**Serine/threonine-protein phosphatase 2B catalytic subunit gamma isoform (PPP3CC) in Homo sapiens [P48454]**

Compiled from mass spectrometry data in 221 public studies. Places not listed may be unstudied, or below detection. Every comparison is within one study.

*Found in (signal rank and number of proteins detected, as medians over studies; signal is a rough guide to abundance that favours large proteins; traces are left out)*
parietal cortex | rank 490 of 3700 (1 study)
testis | rank 760 of 5700 (1 study)
OVCAR-8 cells | rank 970 of 6000 (1 study)
temporal lobe | rank 830 of 3800 (1 study)
gingival fibroblasts (Homo sapiens with Human alphaherpesvirus 1) | rank 970 of 5200 (1 study)
HMy2.C1R cells | rank 1300 of 7700 (1 study)
temporal cortex | rank 1100 of 4800 (2 studies, 490 to 1800)
ovary | rank 780 of 2300 (1 study)
medulla oblongata | rank 920 of 2900 (1 study)
sperm | rank 1200 of 4000 (7 studies, 660 to 2100)
myocardium | rank 1000 of 2800 (1 study)
BE(2)-C cells | rank 1800 of 7400 (1 study)
frontal cortex | rank 1400 of 4100 (3 studies, 790 to 2800)
prostate | rank 1300 of 2500 (1 study)
iPSC-derived dopaminergic neurons | rank 2500 of 8800 (1 study)
anus | rank 1400 of 2600 (1 study)
seminal vesicle | rank 1200 of 1800 (1 study)
SK-MEL-28 cells | rank 3000 of 11000 (1 study)
dentate gyrus | rank 2000 of 4900 (1 study)
SEM cells | rank 2600 of 8100 (1 study)
iPSC-derived neurons | rank 2400 of 6900 (3 studies, 2200 to 3200)
cardiac fibroblasts | rank 1900 of 3900 (1 study)
soleus muscle | rank 1800 of 3600 (1 study)
blood platelets | rank 1900 of 4100 (1 study)
chronic lymphocytic leukemia cells | rank 1900 of 4000 (2 studies, 1400 to 2400)
induced neurons | rank 2300 of 6100 (3 studies, 1600 to 2600)
AMO-1 cells | rank 2300 of 5300 (1 study)
skeletal muscle | rank 1800 of 3000 (2 studies, 720 to 2800)
monocyte-derived macrophages | rank 2600 of 6300 (2 studies, 2100 to 3200)
placenta barrier model | rank 2800 of 7000 (1 study)
stem cell-derived islets | rank 2300 of 4700 (1 study)
prefrontal cortex | rank 3100 of 8500 (1 study)
IMR-90 cells | rank 3000 of 7500 (1 study)
liver endothelial cells | rank 3200 of 8400 (1 study)
CD4+CCR6+ T cells | rank 2500 of 5000 (1 study)
cerebral cortex | rank 2800 of 6100 (2 studies, 2700 to 2800)
HPNE cells | rank 2500 of 4900 (1 study)
T cells | rank 2600 of 5100 (3 studies, 2000 to 2900)
KCNR cells | rank 3400 of 8700 (1 study)
iPSC-derived cortical neurons | rank 2500 of 4600 (1 study)
kidney endothelial cells | rank 3400 of 8500 (1 study)
MEG-01 cells | rank 3200 of 7300 (2 studies, 2100 to 4200)
memory T cells | rank 2800 of 5500 (1 study)
cerebellum | rank 2300 of 3800 (2 studies, 2100 to 2600)
blood outgrowth endothelial cells | rank 3400 of 8300 (1 study)
lung endothelial cells | rank 3500 of 8500 (1 study)
iPSC-derived midbrain dopaminergic neurons | rank 3200 of 6800 (2 studies, 2800 to 3500)
Ramos cells | rank 3200 of 6600 (3 studies, 2000 to 4500)
cardiac endothelial cells | rank 3600 of 8400 (1 study)
left ventricle | rank 3200 of 6700 (2 studies, 3000 to 3500)
naive T cells | rank 2900 of 5400 (1 study)
aortic endothelial cells | rank 3600 of 8600 (1 study)
occipital cortex | rank 2400 of 3800 (1 study)
HT-1080 cells | rank 3600 of 8200 (1 study)
MAST109 cells | rank 3700 of 8700 (1 study)
nasal mucosa | rank 2600 of 4000 (1 study)
lymphoma cell lines | rank 3900 of 9100 (1 study)
cortical organoids | rank 3200 of 6100 (1 study)
coronary artery smooth muscle cells | rank 2600 of 4000 (1 study)
Mast97 cells | rank 3800 of 8700 (1 study)
ARPE-19 cells | rank 3400 of 6600 (2 studies, 2100 to 4600)
breast | rank 3600 of 7300 (1 study)
pancreatic stellate cells | rank 2700 of 4200 (1 study)
brain endothelial cells | rank 3900 of 8500 (1 study)
T-ALL cells | rank 3700 of 7500 (1 study)
occipital artery | rank 2800 of 4200 (1 study)
K562 cells | rank 3700 of 7600 (10 studies, middle half 3100 to 4300)
heart left ventricle | rank 3500 of 6800 (2 studies, 2900 to 4100)
mesenchymal stem cells | rank 3400 of 6300 (1 study)
MV4-11 cells | rank 3700 of 7400 (3 studies, 2700 to 4900)
anterior lens capsule | rank 3200 of 5500 (1 study)
subcutaneous adipose tissue | rank 2700 of 3900 (1 study)
PSN1 cells | rank 4100 of 8900 (1 study)
HUVEC | rank 4000 of 8500 (3 studies, 4000 to 4100)
myotubes | rank 3100 of 4800 (1 study)
medulloblastoma | rank 3900 of 7700 (2 studies, 3100 to 4700)
urothelial cells (Homo sapiens with BK polyomavirus) | rank 3900 of 7500 (1 study)
breast tumor | rank 3100 of 4900 (1 study)
Huh7 cells | rank 4700 of 11000 (1 study)
brain | rank 3400 of 5500 (2 studies, 2600 to 4100)
OPM-2 cells | rank 4100 of 8100 (1 study)
midbrain organoids | rank 3600 of 6300 (1 study)
CD8+ CAR-T cells | rank 3700 of 6400 (1 study)
Jurkat cells | rank 4000 of 7500 (7 studies, 1300 to 5200)
kidney tubular epithelial cells | rank 4500 of 9200 (1 study)
cerebral organoids | rank 4100 of 7500 (3 studies, 3700 to 4400)
urothelial cells | rank 4100 of 7500 (1 study)
1321N1 cells | rank 5000 of 11000 (1 study)
H1299 cells | rank 4200 of 7500 (2 studies, 3200 to 5100)
MM.1S cells | rank 4100 of 6900 (4 studies, 2900 to 4500)
MCF7 and T47D cells | rank 4200 of 7400 (1 study)
HFFF-TERT fibroblasts (Homo sapiens with human cytomegalovirus) | rank 3700 of 5800 (1 study)
retinal pigment epithelium | rank 4200 of 7100 (1 study)
MDA-MB-231 cells | rank 4100 of 6800 (4 studies, 3900 to 4800)
SUM159PT cells | rank 4200 of 7200 (1 study)
AsPC-1 cells | rank 4100 of 6700 (1 study)
LPS141 cells | rank 4200 of 6600 (1 study)
pleura | rank 3800 of 5500 (1 study)
granulosa cells | rank 3900 of 5700 (1 study)
glioblastoma cells | rank 4800 of 8700 (2 studies, 4500 to 5100)
iPSC-derived neuronal cells | rank 4500 of 7600 (1 study)
renal proximal tubular epithelial cells | rank 4500 of 7500 (1 study)
RC-K8 cells | rank 4600 of 7800 (1 study)
iPSC-derived macrophages | rank 5000 of 9100 (1 study)
OECM-1 cells | rank 4300 of 6700 (1 study)
renal proximal tubular epithelial cells (Homo sapiens with BK polyomavirus) | rank 4600 of 7500 (1 study)
white matter | rank 4400 of 6900 (1 study)
LX-2 cells | rank 4500 of 7300 (2 studies, 4200 to 4800)
medulloblastoma tumor | rank 4800 of 8300 (1 study)
liver sinusoidal endothelial cells | rank 4400 of 6800 (1 study)
cholangiocytes | rank 4600 of 7500 (1 study)
HEK293 cells | rank 4800 of 8200 (7 studies, 2400 to 6800)
HEK293T cells | rank 5200 of 9600 (3 studies, 3400 to 5800)
choroid plexus organoids | rank 4200 of 6300 (1 study)
MEL202 R625G-DEG cells | rank 4700 of 7900 (1 study)
peripheral blood mononuclear cells | rank 4100 of 5900 (3 studies, 1700 to 4300)
1BR3-hTERT cells | rank 4600 of 7400 (1 study)
iPSC-derived retinal pigment epithelium | rank 4700 of 7600 (1 study)
cultured cancer cells | rank 5000 of 8300 (1 study)
iPSC-derived endothelial cells | rank 4500 of 6700 (1 study)
22Rv1 cells | rank 4700 of 7300 (1 study)
DLD-1 cells | rank 5300 of 9300 (2 studies, 4400 to 6100)
A549 cells | rank 4900 of 7900 (7 studies, 2600 to 6400)
HepG2 cells | rank 5100 of 8900 (2 studies, 3700 to 6600)
fibroblasts (Homo sapiens with human cytomegalovirus) | rank 4500 of 6600 (1 study)
thoracic aorta | rank 4500 of 6800 (1 study)
hepatic stellate cells | rank 4400 of 6400 (1 study)
U2OS cells | rank 4900 of 7700 (2 studies, 3900 to 5800)
A375 cells | rank 5300 of 9000 (1 study)
NALM-6 cells | rank 5100 of 8100 (1 study)
iPSC-derived astrocytes (Homo sapiens with JC polyomavirus) | rank 4900 of 7600 (1 study)
iPSC-derived neural cells | rank 5100 of 8300 (1 study)
MCF10A cells | rank 5100 of 8300 (2 studies, 5000 to 5200)
HCT116 cells | rank 5300 of 9000 (3 studies, 2800 to 5800)
SH-SY5Y cells | rank 5200 of 8600 (6 studies, 1500 to 5900)
PC-3 cells | rank 5000 of 7900 (2 studies, 4000 to 6100)
BT-549 cells | rank 4900 of 7500 (1 study)
cultured breast cell line | rank 4700 of 6900 (1 study)
SaOS-2 cells | rank 4700 of 7000 (1 study)
EA.hy926 cells | rank 5000 of 7900 (2 studies, 4600 to 5500)
melanoma | rank 4900 of 7300 (1 study)
SK-MEL-147 cells | rank 5200 of 8000 (1 study)
HAP1 cells | rank 5400 of 8600 (3 studies, 4300 to 6100)
LP-1 cells | rank 5300 of 8100 (1 study)
HEK293 Flp-In cells | rank 5400 of 8400 (1 study)
glioma stem cells | rank 5500 of 8500 (2 studies, 4500 to 6500)
SK-N-BE(2) cells | rank 5200 of 7600 (1 study)
MCF7 cells | rank 5600 of 8900 (1 study)
hippocampal graft (Homo sapiens with Mus musculus) | rank 5300 of 7600 (1 study)
SK-MEL-2 cells | rank 5500 of 8000 (1 study)
OCI-Ly1 cells | rank 5500 of 7900 (1 study)
T-REx-293 cells | rank 6200 of 8900 (1 study)
LS180 cells | rank 7200 of 11000 (1 study)
MDA-MB-468 cells | rank 7400 of 11000 (1 study)

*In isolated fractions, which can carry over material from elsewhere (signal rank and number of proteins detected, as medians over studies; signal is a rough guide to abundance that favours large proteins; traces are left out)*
retina, lysis buffer extract | rank 1000 of 4400 (1 study)
retina, RIPA buffer extract | rank 1300 of 4600 (1 study)

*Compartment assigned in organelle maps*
cytosol (UniProt gives mitochondrion) | SGBS adipocytes

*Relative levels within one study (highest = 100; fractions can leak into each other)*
HCC1187 cells 100, BT-549 cells 58, MCF7 cells 44, LCC2 cells 42, down to HCC70 cells 30
BT-549 cells 100, SUM185PE cells 65, MDA-MB-231 cells 57, MDA-MB-468 cells 50, down to MDA-MB-453 cells 36
RCH-ACV cells 100, Kasumi-9 cells 88, KOPN-8 cells 86, SUP-B15 cells 69, down to COG-LL-317 cells 16
NCI-H1975 cells culture medium 100, NCI-H1437 cells culture medium 92, NCI-H23 cells culture medium 37
fractions of MDA-MB-231 cells: motile vesicles 100, blebbisomes 90, small extracellular vesicles 34

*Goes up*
human A1847 ovarian cancer cells | dBET6-resistant vs parental | 2-fold (n=4)
human A1847 ovarian cancer cells | thalidomide-degrader-resistant vs parental | 2.3-fold (n=4)
10-week cortical organoids differentiated from human induced pluripotent stem cells vs human induced pluripotent stem cells (UCLiOO017-A-1 line) | cortical organoids (IDMA medium) vs undifferentiated iPSCs | quantified only in IDMA organoid (n=3)
10-week cortical organoids differentiated from human induced pluripotent stem cells vs human induced pluripotent stem cells (UCLiOO017-A-1 line) | cortical organoids (BrainPhys medium) vs undifferentiated iPSCs | quantified only in BrainPhys organoid (n=3)
cultured human cells (FamC set) | Torin plus CK2 inhibitor vs Torin alone | 1.7-fold (n=4)
cultured human cells (FamC set) | Torin plus ATR inhibitor vs Torin alone | 1.7-fold (n=4)
human neural stem cells differentiated in culture for 14 days vs human neural stem cells in culture | 14 days of differentiation (PBS) vs undifferentiated | 1.8-fold (n=3)
human neocortex-derived neuroepithelial stem cell cultures | 60 days of differentiation vs undifferentiated stem cells | 1.9-fold (n=3)
human neocortex-derived neuroepithelial stem cell cultures | 90 days of differentiation vs undifferentiated stem cells | 2.1-fold (n=3)
human neocortex-derived neuroepithelial stem cell cultures | 120 days of differentiation vs undifferentiated stem cells | 1.8-fold (n=2)
embryoid bodies differentiated from human HS980 embryonic stem cells vs human HS980 embryonic stem cells | embryoid body differentiation vs undifferentiated stem cells | 1.4-fold (n=3)
human HCT116 colorectal cancer cells | BRG1 knockout after 8 months vs early time point | 1.6-fold (n=2)
human Huh7 hepatoma cells | MERS-CoV infection (24 h) vs mock | 1.4-fold (n=3)
NP-40-insoluble fraction of human IMR90 lung fibroblasts | replicative senescent vs proliferative, both ATP-supplemented | 1.6-fold (n=4)
human hiPSC-derived Ngn2-induced neurons vs human hiPSCs | Ngn2-induced neurons (18 days) vs hiPSCs | 62-fold (n=2)
H9 human embryonic stem cells differentiating into induced neurons by NGN2 induction | day 1 vs day 0 of neuronal differentiation | 1.3-fold (n=2)
H9 human embryonic stem cells differentiating into induced neurons by NGN2 induction | day 2 vs day 0 of neuronal differentiation | 1.5-fold (n=2)
H9 human embryonic stem cells differentiating into induced neurons by NGN2 induction | day 4 vs day 0 of neuronal differentiation | 1.7-fold (n=2)
H9 human embryonic stem cells differentiating into induced neurons by NGN2 induction | day 6 vs day 0 of neuronal differentiation | 2.1-fold (n=2); this study has 3 more such comparisons
human iPSC-derived NGN2-induced glial-free excitatory neurons (igNeurons) differentiated from iPSCs | 9 days of differentiation vs undifferentiated iPSCs | 13-fold (n=3)
human iPSC-derived NGN2-induced glial-free excitatory neurons (igNeurons) differentiated from iPSCs | day 15 vs day 9 of differentiation | 1.8-fold (n=3)
human iPSC-derived NGN2-induced glial-free excitatory neurons (igNeurons) differentiated from iPSCs | day 40 neurons vs undifferentiated iPSCs | 36-fold (n=3)
human iPSC-derived cells carrying doxycycline-inducible NGN2, cultured feeder-free | day 7 of neuronal induction vs undifferentiated iPSCs | 7.8-fold (n=3)
human iPSC-derived cells carrying doxycycline-inducible NGN2, cultured feeder-free | day 14 of neuronal induction vs undifferentiated iPSCs | 14-fold (n=3)
human iPSC-derived cardiomyocytes | day 60 vs day 5 of maturation, wild type | 10-fold (n=3)
human iPSC-derived cardiomyocytes | day 60 vs day 5 of maturation, cTnC D65A mutant | quantified only in D65A day 60 flat (n=3)
human iPSC-derived endothelial cells vs human induced pluripotent stem cells | iPSC-derived endothelial cells (day 21) vs undifferentiated iPSCs | 5.9-fold (n=3)
human induced pluripotent stem cells differentiated into keratinocytes in culture | day 17 of differentiation vs day 0 | 1.9-fold (n=5)
human KOLF2.1J iPSCs differentiated into neurons in culture | day 3 of neuronal differentiation vs undifferentiated iPSCs | 2.2-fold (n=5)
human KOLF2.1J iPSCs differentiated into neurons in culture | day 7 of neuronal differentiation vs undifferentiated iPSCs | 7.6-fold (n=5)
human KOLF2.1J iPSCs differentiated into neurons in culture | day 10 of neuronal differentiation vs undifferentiated iPSCs | 8.9-fold (n=5)
human KOLF2.1J iPSCs differentiated into neurons in culture | day 14 of neuronal differentiation vs undifferentiated iPSCs | 16-fold (n=5); this study has 2 more such comparisons
human LNCaP prostate cancer cells vs human RWPE-1 benign prostate epithelial cells | LNCaP prostate cancer cells vs benign RWPE-1 cells, both in MEM | 1.5-fold (n=3)
human MDA-MB-231 breast cancer cells | PLXNB2 siRNA knockdown vs control siRNA, both as clusters | 1.6-fold (n=3)
human MDA-MB-231 breast cancer cells | palbociclib (7 days) vs DMSO, in serum-containing medium | 1.5-fold (n=2)
serum-free culture medium of human MDA-MB-231 breast cancer cells | palbociclib (7 days) vs DMSO | 1.8-fold (n=3)
human PC3 prostate cancer cells vs human RWPE-1 benign prostate epithelial cells | PC3 prostate cancer cells vs benign RWPE-1 cells, both in MEM | 1.7-fold (n=3)
in vitro differentiated human SGBS adipocytes | 10 µM TBBPS vs DMSO (8 days) | 1.5-fold (n=4)
in vitro differentiated human SGBS adipocytes | 10 µM TCBPA vs DMSO (8 days) | 1.5-fold (n=4)
human SH-SY5Y neuroblastoma cells | differentiated vs undifferentiated, wild type | 2.2-fold (n=3)
human SH-SY5Y neuroblastoma cells | retinoic acid then retinoic acid plus TPA in 10% FBS for 6 days vs undifferentiated | 2.6-fold (n=3)
human SH-SY5Y neuroblastoma cells | retinoic acid in 3% FBS for 6 days vs undifferentiated | 2.1-fold (n=3)
intact dorsal forebrain-enriched telencephalic organoids grown from human H9 embryonic stem cells | day 90 vs day 60 | 1.4-fold (n=3)
trophoblast organoids derived from human trophoblast stem cells | BAP1 overexpression vs control | 1.5-fold (n=3)

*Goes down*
primary human brain astrocytes cultured from healthy cortical tissue | HIV-1 and SARS-CoV-2 co-infection vs mock | 1.4-fold (n=3)
primary B cells isolated from human peripheral blood and cultured | EBV infection (2 days) vs uninfected | 1.6-fold (n=3)
primary B cells isolated from human peripheral blood and cultured | EBV infection (4 days) vs uninfected | 2.4-fold (n=3)
primary B cells isolated from human peripheral blood and cultured | EBV infection (7 days) vs uninfected | 2.4-fold (n=3)
primary B cells isolated from human peripheral blood and cultured | EBV infection (14 days) vs uninfected | 2.5-fold (n=3)
primary B cells isolated from human peripheral blood and cultured | EBV infection (28 days) vs uninfected | 2.1-fold (n=3)
chromatin fraction of human BLaER1 cells | 24 h after induction vs uninduced, both DMSO vehicle | 1.9-fold (n=3)
proliferative early-passage human IMR90 lung fibroblasts | DMAG-17 (3 days) vs untreated | 1.5-fold (n=3)
human induced pluripotent stem cells 201B7 vs human dermal fibroblasts HDF1388 in culture | iPSC 201B7 vs parental dermal fibroblasts | quantified only in Fibroblasts (n=3)
extracellular vesicles secreted by human MOLM-14 acute myeloid leukemia cells | 100 nM crenolanib vs DMSO control | 1.3-fold (n=3)
primary human myotubes differentiated in culture from skeletal muscle myoblasts in serum-free medium | IGF1 supplementation vs none, day 8 of differentiation | 5.3-fold (n=4)
human ReNcell neural stem cells differentiated into neurons | day 18 vs day 0 of neuronal induction, 3D culture | 1.4-fold (n=2)
human SH-SY5Y neuroblastoma cells | FT671 vs DMSO, undifferentiated | 23-fold (n=3)
human SK-N-BE2 neuroblastoma cells expressing Cas9 | MPP8 knockout vs non-targeting control | quantified only in NTC control (n=3)

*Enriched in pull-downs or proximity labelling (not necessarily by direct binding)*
pull-downs with recombinant AMP-Rlig1 from lysates of human HEK293 Rlig1-knockout cells vs pull-downs with beads alone from lysates of human HEK293 Rlig1-knockout cells | AMP-Rlig1 pull-down vs bead control, menadione-treated cells | 9.3-fold (n=3)

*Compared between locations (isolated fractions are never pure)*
Homo sapiens CD4+ T cells | nucleus vs cytosol, resting cells | 3.6-fold lower (n=3)
Homo sapiens CD4+ T cells | membrane/organelle fraction vs cytosol, resting cells | 2.2-fold lower (n=3)
extracellular vesicles from conditioned medium of human Jurkat cells | 100,000 g pellet vs 10,000 g pellet | 1.7-fold higher (n=3)
extracellular vesicles from human MDA-MB-231 breast cancer cells | MoVes vs small EVs | 3-fold higher (n=3)

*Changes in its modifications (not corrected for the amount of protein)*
S456 phosphorylation (P48454): human BL-2 Burkitt lymphoma cells | 30 min anti-IgM stimulation vs unstimulated, both with DMSO solvent | 1.6-fold higher (n=2)
S463 phosphorylation (P48454): human cardiac myocytes (HCM) in culture | 10% serum (10 min) vs untreated | 2.6-fold lower (n=4)
S463 phosphorylation (P48454): human RPE1 epithelial cells | DYRK1B-SFB overexpression (doxycycline, 36 h) vs DYRK1B control line | 1.9-fold lower (n=2)